## Positive-mode lipidome of the canine cancer cell line McKinley

This page lists lipids detected in McKinley cells, a canine tumour line included in a panel studied for sensitivity to ferroptosis. Ferroptosis is an iron-dependent cell death that depends on oxidation of polyunsaturated membrane lipids. Cells were cultured in RPMI 1640 with fetal bovine serum, and lipids were extracted with methyl-tert-butyl ether and analysed by reversed-phase LC-MS in positive-ion mode.

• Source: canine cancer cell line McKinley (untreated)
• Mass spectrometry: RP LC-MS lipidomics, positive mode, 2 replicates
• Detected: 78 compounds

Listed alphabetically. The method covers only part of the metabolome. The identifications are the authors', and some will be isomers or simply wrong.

compound,found in
CE 22:6,2/2
Cer 18:0;O2/16:0,2/2
Cer 18:0;O2/24:1,2/2
Cer 18:1;O2/16:0,2/2
Cer 18:1;O2/18:0,2/2
Cer 18:1;O2/20:0,1/2
Cer 18:1;O2/22:0,2/2
Cer 18:1;O2/24:0,2/2
Cer 18:1;O2/24:1,2/2
Cer 18:2;O2/16:0,2/2
Cer 18:2;O2/22:0,2/2
Cer 18:2;O2/24:0,2/2
DG 14:0_16:0,2/2
DG 14:0_16:1,2/2
DG 16:0_16:0,2/2
DG 16:0_16:1,2/2
DG 16:0_17:1,2/2
DG 16:0_18:0,2/2
DG 16:0_18:1,2/2
DG 16:0_20:3,2/2
DG 16:0_20:4,2/2
DG 16:0_22:1,2/2
DG 16:1_18:1,2/2
DG 16:1_24:0,1/2
DG 17:2_18:0,2/2
DG 18:0_18:0,2/2
DG 18:0_18:1,2/2
DG 18:0_20:2,2/2
DG 18:0_20:4,2/2
DG 18:0_22:4,1/2
DG 18:0_22:5,2/2
DG 18:1_18:1,2/2
DG 18:1_18:2,2/2
DG 18:1_19:1,2/2
DG 18:1_20:2,2/2
DG 18:1_20:4,2/2
DG 18:1_22:1,2/2
DG 18:1_22:6,2/2
HexCer 18:1;O2/16:0,2/2
SM 32:0;O2,1/2
SM 32:1;O2,2/2
SM 33:1;O2,2/2
SM 34:0;O2,2/2
SM 34:1;O2,2/2
SM 34:2;O2,2/2
SM 35:1;O2,2/2
SM 36:0;O2,2/2
SM 36:1;O2,2/2
SM 36:2;O2,2/2
SM 38:1;O2,2/2
SM 38:2;O2,2/2
SM 40:1;O2,2/2
SM 41:1;O2,2/2
SM 42:1;O2,2/2
SM 42:2;O2,2/2
SM 42:3;O2,2/2
SM 44:2;O2,2/2
ST 27:1;O,2/2
ST 27:2;O,2/2
TG 12:0_12:0_16:0,2/2
TG 14:0_14:0_16:0,2/2
TG 14:0_14:0_16:1,2/2
TG 14:0_15:0_16:0,2/2
TG 14:0_15:0_18:1,2/2
TG 14:0_15:0_18:4,2/2
TG 14:0_16:0_16:0,2/2
TG 14:0_16:0_16:1,2/2
TG 14:0_16:0_18:1,2/2
TG 14:0_16:1_17:1,2/2
TG 15:0_16:0_16:0,2/2
TG 15:0_16:0_18:1,2/2
TG 16:0_16:0_16:0,2/2
TG 16:0_16:0_18:0,2/2
TG 16:0_16:0_18:1,2/2
TG 16:0_18:0_18:0,2/2
TG 16:0_18:0_18:1,2/2
TG 16:0_18:0_20:0,2/2
TG 18:0_18:0_18:1,2/2

The triacylglycerols carry mostly saturated and monounsaturated chains, whereas polyunsaturated chains such as 20:4, 22:5 and 22:6 appear mainly among the diacylglycerols.